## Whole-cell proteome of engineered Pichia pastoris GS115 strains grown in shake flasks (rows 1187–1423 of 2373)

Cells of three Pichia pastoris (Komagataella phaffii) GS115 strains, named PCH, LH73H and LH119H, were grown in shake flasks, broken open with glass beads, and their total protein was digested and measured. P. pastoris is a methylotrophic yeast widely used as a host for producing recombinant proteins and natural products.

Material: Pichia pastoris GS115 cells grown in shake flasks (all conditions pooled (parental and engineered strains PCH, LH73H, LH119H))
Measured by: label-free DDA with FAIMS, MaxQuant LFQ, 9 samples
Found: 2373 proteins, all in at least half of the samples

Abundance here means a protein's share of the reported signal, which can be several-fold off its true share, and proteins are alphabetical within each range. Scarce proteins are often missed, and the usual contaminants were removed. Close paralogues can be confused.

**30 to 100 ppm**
Gene,Description
AIM36,"Altered inheritance of mitochondria protein 36, mitochondrial"
BMT4,Beta-mannosyltransferase 4
DDO,D-aspartate oxidase
ETT1,Enhancer of translation termination 1
GET2,Golgi to ER traffic protein 2
LIA1,Deoxyhypusine hydroxylase
MEF1,"Elongation factor G, mitochondrial"
NAT10,RNA cytidine acetyltransferase
PAS_c131_0006,F-actin-capping protein subunit alpha
PAS_chr1-1_0006,Ribose-phosphate diphosphokinase
PAS_chr1-1_0022,Essential conserved nucleolar protein necessary for biogenesis of 60S ribosomal subunits
PAS_chr1-1_0037,DAO domain-containing protein
PAS_chr1-1_0088,Ribosome biogenesis regulatory protein
PAS_chr1-1_0095,Subunit (60 kDa) of TFIID and SAGA complexes
PAS_chr1-1_0098,"Mitochondrial ribosomal protein of the small subunit, has similarity to E. coli S7 ribosomal protein"
PAS_chr1-1_0127,M20_dimer domain-containing protein
PAS_chr1-1_0130,"Endo-1,3(4)-beta-glucanase"
PAS_chr1-1_0215,"Processing alpha glucosidase I, ER type II integral membrane N-glycoprotein"
PAS_chr1-1_0253,Member of the DRG family of GTP-binding proteins
PAS_chr1-1_0305,Rho GDP dissociation inhibitor involved in the localization and regulation of Cdc42p
PAS_chr1-1_0335,Member of the alpha/beta knot fold methyltransferase superfamily
PAS_chr1-1_0360,"2-methylbutyraldehyde reductase, may be involved in isoleucine catabolism"
PAS_chr1-1_0367,"Protein that interacts with Cdc48p and Npl4p, involved in recognition of polyubiquitinated proteins"
PAS_chr1-1_0385,Mitochondrial ribosomal protein of the small subunit
PAS_chr1-1_0430,Amidophosphoribosyltransferase
PAS_chr1-1_0455,"54S ribosomal protein L2, mitochondrial"
PAS_chr1-1_0486,DUF775 domain-containing protein
PAS_chr1-1_0490,PKS_ER domain-containing protein
PAS_chr1-3_0027,DUF221-domain-containing protein
PAS_chr1-3_0048,Ubiquitin-conjugating enzyme (E2) and catalytic subunit of SCF ubiquitin-protein ligase complex
PAS_chr1-3_0093,Protein with similarity to bovine phospholipase A1
PAS_chr1-3_0202,"Essential subunit of Sec61 complex (Sec61p, Sbh1p, and Sss1p)"
PAS_chr1-3_0248,Dolichyl-diphosphooligosaccharide--protein glycosyltransferase subunit 2
PAS_chr1-3_0252,Repressor/activator protein 1 homolog
PAS_chr1-3_0258,DNA damage-inducible protein 1
PAS_chr1-3_0265,RWD domain-containing protein
PAS_chr1-4_0018,Cytochrome c oxidase assembly factor 6
PAS_chr1-4_0024,Cis-Golgi t-SNARE syntaxin required for vesicular transport between the ER and the Golgi complex
PAS_chr1-4_0025,Ferroxidase
PAS_chr1-4_0045,RNA binding protein with similarity to hnRNP-K that localizes to the cytoplasm and subtelomeric DNA
PAS_chr1-4_0121,Transcription initiation factor IIA subunit 2
PAS_chr1-4_0124,"Mitochondrial NADH kinase, phosphorylates NADH"
PAS_chr1-4_0141,Protein with similarity to hydroxymethylpyrimidine phosphate kinases
PAS_chr1-4_0142,DNA helicase
PAS_chr1-4_0169,Actin
PAS_chr1-4_0202,CDP-diacylglycerol synthase
PAS_chr1-4_0215,"Amino-acid acetyltransferase, mitochondrial"
PAS_chr1-4_0242,"Mannan endo-1,6-alpha-mannosidase"
PAS_chr1-4_0269,Replication factor C subunit 1
PAS_chr1-4_0282,Histone H1
PAS_chr1-4_0306,Uncharacterized protein
PAS_chr1-4_0308,Protein CASP
PAS_chr1-4_0325,Calcium-transporting ATPase
PAS_chr1-4_0404,Proteasome assembly chaperone 1
PAS_chr1-4_0405,Subunit of the heterohexameric Gim/prefoldin protein complex
PAS_chr1-4_0459,Malate synthase
PAS_chr1-4_0503,Vacuolar protein sorting-associated protein 35
PAS_chr1-4_0530,HTH APSES-type domain-containing protein
PAS_chr1-4_0531,Uncharacterized protein
PAS_chr1-4_0594,General negative regulator of transcription subunit 4
PAS_chr1-4_0596,Subunit of the RNA polymerase II-associated Paf1 complex
PAS_chr1-4_0614,Small nuclear ribonucleoprotein Sm D3
PAS_chr1-4_0616,RRM domain-containing protein
PAS_chr1-4_0630,Putative S-adenosylmethionine-dependent methyltransferase of the seven beta-strand family
PAS_chr1-4_0631,PINc domain-containing protein
PAS_chr1-4_0637,Protein kti12
PAS_chr1-4_0645,Poly(A) polymerase
PAS_chr1-4_0685,Dolichyl-diphosphooligosaccharide--protein glycotransferase
PAS_chr2-1_0050,"Plasma membrane ATP-binding cassette (ABC) transporter required for the export of a-factor, catalyze"
PAS_chr2-1_0090,tRNA (guanine(26)-N(2))-dimethyltransferase
PAS_chr2-1_0105,Shuttling pre-60S factor
PAS_chr2-1_0124,Protein kinase C
PAS_chr2-1_0131,NADH dehydrogenase [ubiquinone] 1 alpha subcomplex subunit
PAS_chr2-1_0189,Protein required for respiratory growth and stability of the mitochondrial genome
PAS_chr2-1_0199,NADH-cytochrome b5 reductase
PAS_chr2-1_0230,Mitochondrial ribosomal protein of the small subunit
PAS_chr2-1_0232,Cleavage and polyadenylation factor I (CF I) component involved in cleavage and polyadenylation of m
PAS_chr2-1_0271,Subunit of the Hat1p-Hat2p histone acetyltransferase complex
PAS_chr2-1_0280,"Plasma membrane ATP-binding cassette (ABC) transporter, multidrug transporter involved in multidrug"
PAS_chr2-1_0293,Secondary thiamine-phosphate synthase enzyme
PAS_chr2-1_0323,"Succinate dehydrogenase assembly factor 2, mitochondrial"
PAS_chr2-1_0354,E3 ubiquitin-protein ligase
PAS_chr2-1_0366,Actin cytoskeleton-regulatory complex protein SLA1
PAS_chr2-1_0379,Signal recognition particle (SRP) receptor-alpha subunit
PAS_chr2-1_0383,"L-homoserine-O-acetyltransferase, catalyzes the conversion of homoserine to O-acetyl homoserine"
PAS_chr2-1_0389,Sorting nexin
PAS_chr2-1_0421,"ER protein with chaperone and co-chaperone activity, involved in retention of resident ER proteins"
PAS_chr2-1_0448,"Non-essential subunit of Sec63 complex (Sec63p, Sec62p, Sec66p and Sec72p)"
PAS_chr2-1_0484,PRA1 family protein
PAS_chr2-1_0487,Leukotriene A(4) hydrolase
PAS_chr2-1_0572,AAA-type ATPase that is regulated by Vta1p
PAS_chr2-1_0597,Pru domain-containing protein
PAS_chr2-1_0599,DOCKER domain-containing protein
PAS_chr2-1_0616,DUF4110 domain-containing protein
PAS_chr2-1_0618,Uncharacterized protein
PAS_chr2-1_0628,3-keto sterol reductase
PAS_chr2-1_0670,Mitochondrial import inner membrane translocase TIM40
PAS_chr2-1_0710,"ATPase of the CDC48/PAS1/SEC18 (AAA) family, forms a hexameric complex"
PAS_chr2-1_0720,Component of both the SWI/SNF and RSC chromatin remodeling complexes
PAS_chr2-1_0730,Protein DOM34 homolog
PAS_chr2-1_0762,"General transcriptional co-repressor, acts together with Tup1p"
PAS_chr2-1_0778,Glucosidase II catalytic subunit required for normal cell wall synthesis
PAS_chr2-1_0815,Methyltransf_11 domain-containing protein
PAS_chr2-1_0821,SWIB domain-containing protein
PAS_chr2-1_0824,Uncharacterized protein
PAS_chr2-1_0828,Hsp90 chaperone protein kinase-targeting subunit
PAS_chr2-1_0829,Palmitoyltransferase
PAS_chr2-1_0871,Flavoprotein domain-containing protein
PAS_chr2-1_0891,MRP-L46 domain-containing protein
PAS_chr2-2_0046,AB hydrolase-1 domain-containing protein
PAS_chr2-2_0073,Proteasome endopeptidase complex
PAS_chr2-2_0086,Mitochondrial ribosomal protein of the small subunit
PAS_chr2-2_0134,Cleavage and polyadenylation factor I (CF I) component
PAS_chr2-2_0187,"RNA helicase in the DEAD-box family, involved in RNA isomerization at the 5 splice site"
PAS_chr2-2_0204,Putative phosphopantothenoylcysteine synthetase (PPCS)
PAS_chr2-2_0235,zf-CHCC domain-containing protein
PAS_chr2-2_0240,Mitochondrial ribosomal protein of the large subunit
PAS_chr2-2_0256,Uracil catabolism protein 4
PAS_chr2-2_0278,Protein with an apparent role in acetylation of N-terminal methionine residues
PAS_chr2-2_0290,Cytochrome c heme lyase
PAS_chr2-2_0304,Subunit of a heterodimeric NC2 transcription regulator complex with Ncb2p
PAS_chr2-2_0316,Soluble GTPase with a role in regulation of membrane traffic
PAS_chr2-2_0323,Co-chaperone that stimulates the ATPase activity of the HSP70 protein Ssc1p
PAS_chr2-2_0346,Dolichyl-diphosphooligosaccharide--protein glycosyltransferase subunit OST2
PAS_chr2-2_0378,Topoisomerase II-associated deadenylation-dependent mRNA-decapping factor
PAS_chr2-2_0381,Peptidyl-prolyl cis-trans isomerase
PAS_chr2-2_0405,Protein involved in clathrin cage assembly
PAS_chr2-2_0420,Vacuolar membrane protein involved in vacuolar polyphosphate accumulation
PAS_chr2-2_0431,DNA-directed RNA polymerase III subunit RPC3
PAS_chr2-2_0448,Uncharacterized protein
PAS_chr2-2_0468,Protein kinase domain-containing protein
PAS_chr3_0038,Nucleolar protein with similarity to large ribosomal subunit L7 proteins
PAS_chr3_0105,YCII-related domain-containing protein
PAS_chr3_0108,Protein required for Golgi localization of glycosyltransferases
PAS_chr3_0127,Protein kinase with similarityto serine/threonine protein kinase Ypk1p
PAS_chr3_0154,Uncharacterized protein
PAS_chr3_0160,"Nucleolar protein, constituent of 66S pre-ribosomal particles"
PAS_chr3_0177,Mitochondrial inner membrane citrate transporter
PAS_chr3_0186,D-serine dehydratase (Aka D-serine ammonia-lyase)
PAS_chr3_0213,tRNA (uracil-O(2)-)-methyltransferase
PAS_chr3_0215,"Alpha1,2-mannosyltransferase"
PAS_chr3_0287,"Integral membrane protein localized to mitochondria (Untagged protein) and eisosomes, immobile patch"
PAS_chr3_0298,Protein required for proper cell fusion and cell morphology
PAS_chr3_0322,DNA topoisomerase 2
PAS_chr3_0344,Essential DEAH-box ATP-dependent RNA helicase specific to the U3 snoRNP
PAS_chr3_0368,Cation-transporting ATPase
PAS_chr3_0402,Mitochondrial matrix ATPase
PAS_chr3_0422,Fe2OG dioxygenase domain-containing protein
PAS_chr3_0474,Ribosomal protein
PAS_chr3_0476,SUI1 domain-containing protein
PAS_chr3_0500,CoA_binding domain-containing protein
PAS_chr3_0509,SRP9-21 domain-containing protein
PAS_chr3_0512,Mg&ltsup&gt2+&lt/sup&gt-dependent phosphatidate (PA) phosphatase
PAS_chr3_0536,Cargo-transport protein YPP1
PAS_chr3_0543,Zinc transporter
PAS_chr3_0588,Peroxisome assembly protein 22
PAS_chr3_0690,Coatomer subunit epsilon
PAS_chr3_0728,ATP binding cassette family member
PAS_chr3_0753,Protein involved in rRNA processing
PAS_chr3_0779,Ubiquitin-conjugating enzyme that negatively regulates gluconeogenesis
PAS_chr3_0817,Mitochondrial ribosomal protein of the large subunit
PAS_chr3_0836,Zn(2)-C6 fungal-type domain-containing protein
PAS_chr3_0844,Phosphatidylinositol transfer protein (PITP)
PAS_chr3_0877,"Protein with a potential role in cell survival pathways, required for the diauxic growth shift"
PAS_chr3_0894,SET domain-containing protein
PAS_chr3_0912,Mitochondrial ribosomal protein of the large subunit
PAS_chr3_0929,"Protein required for beta-1,6 glucan biosynthesis"
PAS_chr3_0940,"Ser-Thr protein kinase, member (With Ark1p and Prk1p) of the Ark kinase family"
PAS_chr3_0950,Phosphoglycerate mutase-like protein
PAS_chr3_0967,Component of the septin ring of the mother-bud neck that is required for cytokinesis
PAS_chr3_0975,"Peroxisomal 2,4-dienoyl-CoA reductase, auxiliary enzyme of fatty acid beta-oxidation"
PAS_chr3_0982,Ferric reductase and cupric reductase
PAS_chr3_0986,Serine hydrolase with sequence similarity to monoglyceride lipase (MGL)
PAS_chr3_0987,Mitochondrial aldehyde dehydrogenase
PAS_chr3_1006,GPN-loop GTPase
PAS_chr3_1014,Translocation protein SEC62
PAS_chr3_1085,Protein involved in cis-Golgi membrane traffic
PAS_chr3_1122,tRNA (adenine(58)-N(1))-methyltransferase non-catalytic subunit TRM6
PAS_chr3_1135,Mitochondrial ribosomal protein of the large subunit
PAS_chr3_1205,Uncharacterized protein
PAS_chr3_1228,Uncharacterized protein
PAS_chr3_1229,Exocyst complex component SEC5
PAS_chr4_0046,Mitochondrial outer membrane and cell wall localized SUN family member
PAS_chr4_0049,"Mitochondrial protein, putative inner membrane transporter"
PAS_chr4_0060,Glucosamine 6-phosphate N-acetyltransferase
PAS_chr4_0086,Putative acyltransferase with similarity to Eeb1p and Eht1p
PAS_chr4_0098,Elongator complex protein 3
PAS_chr4_0103,"Subunit of Golgi mannosyltransferase complex also containing Anp1p, Mnn10p, Mnn11p, and Hoc1p"
PAS_chr4_0153,Lysophospholipase
PAS_chr4_0164,Translation machinery-associated protein 7
PAS_chr4_0172,E3 ubiquitin protein ligase
PAS_chr4_0191,Malate synthase
PAS_chr4_0197,Small subunit of the ribonucleotide-diphosphate reductase (RNR) complex
PAS_chr4_0217,C3H1-type domain-containing protein
PAS_chr4_0218,Mitochondrial type 2C protein phosphatase involved in regulation of pyruvate dehydrogenase activity
PAS_chr4_0247,5-formyltetrahydrofolate cyclo-ligase
PAS_chr4_0250,DEAD-box protein required for efficient splicing of mitochondrial Group I and II introns
PAS_chr4_0254,Aldedh domain-containing protein
PAS_chr4_0285,"Phosphoserine phosphatase of the phosphoglycerate pathway, involved in serine and glycine biosynthes"
PAS_chr4_0288,Protein interacting with poly(A)-binding protein Pab1p
PAS_chr4_0308,Transcription elongation factor Spt6
PAS_chr4_0322,Signal recognition particle 54 kDa protein
PAS_chr4_0343,1-(5-phosphoribosyl)-5-[(5-phosphoribosylamino)methylideneamino] imidazole-4-carboxamide isomerase
PAS_chr4_0353,Specialized J-protein that functions with Hsp70 in Fe-S cluster biogenesis in mitochondria
PAS_chr4_0377,One of six subunits of the RNA polymerase III transcription initiation factor complex (TFIIIC)
PAS_chr4_0390,Inheritance of peroxisomes protein 1
PAS_chr4_0395,"Essential subunit of Sec63 complex (Sec63p, Sec62p, Sec66p and Sec72p)"
PAS_chr4_0408,Choline phosphate cytidylyltransferase
PAS_chr4_0427,Evolutionarily conserved protein with similarity to Orm2p
PAS_chr4_0488,"Mitochondrial phosphate carrier, imports inorganic phosphate into mitochondria"
PAS_chr4_0537,Essential nuclear protein involved in early steps of ribosome biogenesis
PAS_chr4_0541,Protein that forms a complex with the Sit4p protein phosphatase and is required for its function
PAS_chr4_0572,MR_MLE domain-containing protein
PAS_chr4_0618,One of two type I myosins
PAS_chr4_0629,GTPase-activating protein (RhoGAP) for Cdc42p and Rho5p
PAS_chr4_0674,V-type proton ATPase subunit F
PAS_chr4_0675,"Component of the exomer complex, which also contains Csh6p, Bch1p, Bch2p, and Bud7p"
PAS_chr4_0702,"Nucleotide exchange factor for Gsp1p, localizes to the nucleus"
PAS_chr4_0788,Mitochondrial ribosomal protein of the small subunit
PAS_chr4_0796,Ribonucloprotein
PAS_chr4_0804,"ATP synthase assembly factor FMC1, mitochondrial"
PAS_chr4_0816,Trehalase
PAS_chr4_0817,Ran GTPase binding protein
PAS_chr4_0826,DNA-directed RNA polymerases I and III subunit RPAC1
PAS_chr4_0835,Protein required for respiratory growth and stability of the mitochondrial genome
PAS_chr4_0843,Peptide-methionine (R)-S-oxide reductase
PAS_chr4_0864,"Major mitochondrial nuclease, has RNAse and DNA endo-and exonucleolytic activities"
PAS_chr4_0895,"54S ribosomal protein L35, mitochondrial"
PAS_chr4_0896,Zinc/cadmium resistance protein
PAS_chr4_0930,Nucleolar complex protein 2
PAS_chr4_0965,NAD_binding_4 domain-containing protein
PAS_FragB_0008,Phosphodiesterase
PAS_FragB_0012,Myosin-2
PAS_FragB_0041,"Altered inheritance of mitochondria protein 18, mitochondrial"
PAS_FragB_0073,ENTH domain-containing protein
PEX2,Peroxisomal biogenesis factor 2
PEX4,E2 ubiquitin-conjugating enzyme PEX4